Chlorocebus sabaeus YTHDF2 (YTH N6-methyladenosine RNA binding protein 2)

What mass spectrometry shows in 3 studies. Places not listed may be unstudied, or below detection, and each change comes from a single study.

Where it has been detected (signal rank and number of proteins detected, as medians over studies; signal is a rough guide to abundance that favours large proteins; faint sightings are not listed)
- COS-7 cells | no. 1600 of 7900 (1 study)
- Vero E6 cells | no. 1600 of 6100 (1 study)
- Vero E6 cells (Chlorocebus sabaeus with Severe acute respiratory syndrome coronavirus 2) | no. 2200 of 5300 (2 studies, 1800 to 2600)